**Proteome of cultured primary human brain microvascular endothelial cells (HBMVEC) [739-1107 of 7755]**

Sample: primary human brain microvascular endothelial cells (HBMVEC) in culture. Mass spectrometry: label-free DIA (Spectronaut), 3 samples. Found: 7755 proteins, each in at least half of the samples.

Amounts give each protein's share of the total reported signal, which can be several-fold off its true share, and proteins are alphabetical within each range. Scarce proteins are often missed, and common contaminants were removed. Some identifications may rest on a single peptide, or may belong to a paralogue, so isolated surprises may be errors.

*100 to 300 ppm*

| Gene name | Accession |
| --- | --- |
| ABCE1 | P61221 |
| ACADVL | P49748 |
| ADH5 | P11766 |
| AGPS | O00116 |
| AIMP1 | Q12904 |
| AK1 | P00568 |
| AK2 | P54819 |
| AKR1B1 | P15121 |
| ALDH18A1 | P54886 |
| ANP32B | Q92688 |
| ANXA4 | P09525 |
| AP1M1 | Q9BXS5 |
| API5 | Q9BZZ5 |
| APRT | P07741 |
| ARF4 | P18085 |
| ARPC2 | O15144 |
| ARPC5 | O15511 |
| ARPP19 | P56211 |
| ATAD3A | Q9NVI7 |
| ATIC | P31939 |
| ATP5F1D | P30049 |
| ATP5F1E/ATP5F1EP2 | P56381 |
| ATP5ME | P56385 |
| ATP5PB | P24539 |
| ATP5PO | P48047 |
| ATP6V0D1 | P61421 |
| ATP6V1A | P38606 |
| ATP6V1B2 | P21281 |
| BAG3 | O95817 |
| BCAP31 | P51572 |
| BCAT1 | P54687 |
| BCLAF1 | Q9NYF8 |
| BLMH | Q13867 |
| BOLA2 | Q9H3K6 |
| BTF3 | P20290 |
| BTF3L4 | Q96K17 |
| BZW1 | Q7L1Q6 |
| CACYBP | Q9HB71 |
| CAD | P27708 |
| CAND1 | Q86VP6 |
| CAVIN2 | O95810 |
| CBR3 | O75828 |
| CCAR2 | Q8N163 |
| CCDC50 | Q8IVM0 |
| CD99 | P14209 |
| CDV3 | Q9UKY7 |
| CHCHD3 | Q9NX63 |
| CHP1 | Q99653 |
| CIAPIN1 | Q6FI81 |
| CMPK1 | P30085 |
| CNIH4 | Q9P003 |
| CNN2 | Q99439 |
| CNP | P09543 |
| CNPY2 | Q9Y2B0 |
| COLGALT1 | Q8NBJ5 |
| COPE | O14579 |
| CORO1B | Q9BR76 |
| CORO7 | P57737 |
| COX6C | P09669 |
| CPPED1 | Q9BRF8 |
| CPT1A | P50416 |
| CRK | P46108 |
| CRTAP | O75718 |
| CSDE1 | O75534 |
| CSNK2A1 | P68400 |
| CSNK2B | P67870 |
| CSTF2 | P33240 |
| CTBP2 | P56545 |
| CTPS1 | P17812 |
| CTSD | P07339 |
| DARS1 | P14868 |
| DCTN2 | Q13561 |
| DDAH1 | O94760 |
| DDT | P30046 |
| DDX1 | Q92499 |
| DECR1 | Q16698 |
| DIABLO | Q9NR28 |
| DNAJA2 | O60884 |
| DNAJB11 | Q9UBS4 |
| DNAJB4 | Q9UDY4 |
| DNAJC13 | O75165 |
| DNAJC3 | Q13217 |
| DNAJC9 | Q8WXX5 |
| DOCK4 | Q8N1I0 |
| DPP3 | Q9NY33 |
| DSP | P15924 |
| DYNC1LI2 | O43237 |
| DYSF | O75923 |
| ECE1 | P42892 |
| ECHS1 | P30084 |
| EEF1E1 | O43324 |
| EHD3 | Q9NZN3 |
| EIF2A | Q9BY44 |
| EIF3A | Q14152 |
| EIF3D | O15371 |
| EIF3E | P60228 |
| EIF3F | O00303 |
| EIF3J | O75822 |
| EIF3K | Q9UBQ5 |
| EIF3M | Q7L2H7 |
| EIF4A3 | P38919 |
| EIF4B | P23588 |
| EIF4G2 | P78344 |
| EIF5 | P55010 |
| EPHA2 | P29317 |
| EPN2 | O95208 |
| ERGIC3 | Q9Y282 |
| ERO1A | Q96HE7 |
| ERP44 | Q9BS26 |
| ESD | P10768 |
| FARSA | Q9Y285 |
| FARSB | Q9NSD9 |
| FDXR | P22570 |
| FEN1 | P39748 |
| FKBP2 | P26885 |
| FLII | Q13045 |
| FN1 | P02751 |
| FUBP3 | Q96I24 |
| GALNT1 | Q10472 |
| GBE1 | Q04446 |
| GBF1 | Q92538 |
| GBP1 | P32455 |
| GET3 | O43681 |
| GMPPB | Q9Y5P6 |
| GMPS | P49915 |
| GNG5 | P63218 |
| GORASP2 | Q9H8Y8 |
| GPS1 | Q13098 |
| GPX1 | P07203 |
| GPX8 | Q8TED1 |
| GRB2 | P62993 |
| GRHPR | Q9UBQ7 |
| GTPBP4 | Q9BZE4 |
| HCLS1 | P14317 |
| HDGF | P51858 |
| HDGFL2 | Q7Z4V5 |
| HEBP1 | Q9NRV9 |
| HEBP2 | Q9Y5Z4 |
| HEXB | P07686 |
| HINT1 | P49773 |
| HK1 | P19367 |
| HMGB3 | O15347 |
| HNRNPR | O43390 |
| HNRNPUL1 | Q9BUJ2 |
| HP1BP3 | Q5SSJ5 |
| HPRT1 | P00492 |
| HRH1 | P35367 |
| HRH4 | Q9H3N8 |
| HSD17B10 | Q99714 |
| HSD17B12 | Q53GQ0 |
| HSD17B4 | P51659 |
| HSPG2 | P98160 |
| IDH2 | P48735 |
| IDH3A | P50213 |
| IFI16 | Q16666 |
| IKBIP | Q70UQ0 |
| IMMT | Q16891 |
| IMPDH2 | P12268 |
| ITGA2 | P17301 |
| ITGA6 | P23229 |
| KIF5B | P33176 |
| KPNA2 | P52292 |
| KPNA3 | O00505 |
| LAMB1 | P07942 |
| LAP3 | P28838 |
| LIMA1 | Q9UHB6 |
| LSM6 | P62312 |
| LSM8 | O95777 |
| LUC7L2 | Q9Y383 |
| MACROH2A1 | O75367 |
| MAGED2 | Q9UNF1 |
| MAN2C1 | Q9NTJ4 |
| MANF | P55145 |
| MAPK1 | P28482 |
| MARCKSL1 | P49006 |
| MAT2B | Q9NZL9 |
| MATR3 | P43243 |
| MCM5 | P33992 |
| MESD | Q14696 |
| METAP2 | P50579 |
| MICA | Q29983 |
| MLEC | Q14165 |
| MMP14 | P50281 |
| MMRN1 | Q13201 |
| MRPL12 | P52815 |
| MTDH | Q86UE4 |
| MYDGF | Q969H8 |
| NAPA | P54920 |
| NDUFV2 | P19404 |
| NECAP2 | Q9NVZ3 |
| NIBAN2 | Q96TA1 |
| NOMO1 | Q15155 |
| NOP2 | P46087 |
| NOP56 | O00567 |
| NOP58 | Q9Y2X3 |
| NOP9 | Q86U38 |
| NPC2 | P61916 |
| NPEPPS | P55786 |
| NRAS | P01111 |
| NRCAM | Q92823 |
| NSF | P46459 |
| NUP93 | Q8N1F7 |
| OGDH | Q02218 |
| OTUB1 | Q96FW1 |
| P3H1 | Q32P28 |
| PABPC4 | Q13310 |
| PABPN1 | Q86U42 |
| PAFAH1B1 | P43034 |
| PAFAH1B2 | P68402 |
| PCMT1 | P22061 |
| PDCD5 | O14737 |
| PDCD6 | O75340 |
| PDHB | P11177 |
| PDIA5 | Q14554 |
| PFAS | O15067 |
| PFDN2 | Q9UHV9 |
| PFDN6 | O15212 |
| PFN2 | P35080 |
| PGLS | O95336 |
| PGM2 | Q96G03 |
| PGRMC2 | O15173 |
| PICALM | Q13492 |
| PIK3C2A | O00443 |
| PLIN3 | O60664 |
| PLOD3 | O60568 |
| PLP2 | Q04941 |
| PML | P29590 |
| POLR1A | O95602 |
| POMP | Q9Y244 |
| PON2 | Q15165 |
| PPEF2 | O14830 |
| PPP1R14B | Q96C90 |
| PPP2R2A | P63151 |
| PREP | P48147 |
| PRKAR2B | P31323 |
| PRPF19 | Q9UMS4 |
| PRPF8 | Q6P2Q9 |
| PSMA2 | P25787 |
| PSMA5 | P28066 |
| PSMA6 | P60900 |
| PSMB2 | P49721 |
| PSMB5 | P28074 |
| PSMC6 | P62333 |
| PSMD11 | O00231 |
| PSMD12 | O00232 |
| PSMD3 | O43242 |
| PSMD4 | P55036 |
| PSMD5 | Q16401 |
| PSMD6 | Q15008 |
| PSMD8 | P48556 |
| PSME3 | P61289 |
| PSPC1 | Q8WXF1 |
| PTBP3 | O95758 |
| PTPA | Q15257 |
| QARS1 | P47897 |
| RAB10 | P61026 |
| RAB15 | P59190 |
| RAB18 | Q9NP72 |
| RAB32 | Q13637 |
| RAB33B | Q9H082 |
| RAB35 | Q15286 |
| RAB6A | P20340 |
| RALB | P11234 |
| RALY | Q9UKM9 |
| RALYL | Q86SE5 |
| RASIP1 | Q5U651 |
| RBM14 | Q96PK6 |
| RBM3 | P98179 |
| RBM39 | Q14498 |
| RCC1 | P18754 |
| RCN2 | Q14257 |
| RECQL | P46063 |
| REEP5 | Q00765 |
| RFC1 | P35251 |
| RHOC | P08134 |
| RHOG | P84095 |
| RNPS1 | Q15287 |
| RPL21 | P46778 |
| RPL30 | P62888 |
| RPL34 | P49207 |
| RPL36AL | Q969Q0 |
| RPS23 | P62266 |
| RRM1 | P23921 |
| RRP12 | Q5JTH9 |
| RRS1 | Q15050 |
| RSL1D1 | O76021 |
| RSU1 | Q15404 |
| RTCB | Q9Y3I0 |
| RTRAF | Q9Y224 |
| RUVBL1 | Q9Y265 |
| RUVBL2 | Q9Y230 |
| SARNP | P82979 |
| SARS1 | P49591 |
| SART1 | O43290 |
| SCRN1 | Q12765 |
| SEC11A | P67812 |
| SEC13 | P55735 |
| SEC24C | P53992 |
| SEC24D | O94855 |
| SEC61A1 | P61619 |
| SEC61G | P60059 |
| SEPTIN11 | Q9NVA2 |
| SERPINB9 | P50453 |
| SF3A1 | Q15459 |
| SF3B2 | Q13435 |
| SFXN3 | Q9BWM7 |
| SHMT2 | P34897 |
| SIPA1 | Q96FS4 |
| SLC30A1 | Q9Y6M5 |
| SLIRP | Q9GZT3 |
| SMC3 | Q9UQE7 |
| SNCA | P37840 |
| SNRNP200 | O75643 |
| SNRPA | P09012 |
| SNX1 | Q13596 |
| SPCS3 | P61009 |
| SPTLC1 | O15269 |
| SQSTM1 | Q13501 |
| SRP14 | P37108 |
| SRP68 | Q9UHB9 |
| SRPRB | Q9Y5M8 |
| STAT1 | P42224 |
| STRAP | Q9Y3F4 |
| STT3B | Q8TCJ2 |
| STX12 | Q86Y82 |
| STX7 | O15400 |
| SUCLG2 | Q96I99 |
| SUGT1 | Q9Y2Z0 |
| SYPL1 | Q16563 |
| TBC1D8B | Q0IIM8 |
| TEX2 | Q8IWB9 |
| TGIF1 | Q15583 |
| TIMM13 | Q9Y5L4 |
| TMSB4X | P62328 |
| TMX3 | Q96JJ7 |
| TOMM40 | O96008 |
| TOP1 | P11387 |
| TP53BP1 | Q12888 |
| TP53I3 | Q53FA7 |
| TPP1 | O14773 |
| TPR | P12270 |
| TRA2A | Q13595 |
| TRIM25 | Q14258 |
| TRIM56 | Q9BRZ2 |
| TSN | Q15631 |
| TSPAN3 | O60637 |
| TUBA1C | Q9BQE3 |
| TWF1 | Q12792 |
| TXNL1 | O43396 |
| TYMS | P04818 |
| U2AF1 | Q01081 |
| U2SURP | O15042 |
| UBAP2L | Q14157 |
| UBE2E1 | P51965 |
| UBE2E2 | Q96LR5 |
| UBE2M | P61081 |
| UCHL3 | P15374 |
| UCHL5 | Q9Y5K5 |
| UPF1 | Q92900 |
| UPF2 | Q9HAU5 |
| UQCRB | P14927 |
| UQCRFS1 | P47985 |
| USO1 | O60763 |
| USP5 | P45974 |
| VPS26A | O75436 |
| VPS35 | Q96QK1 |
| VPS4A | Q9UN37 |
| WARS1 | P23381 |
| YARS1 | P54577 |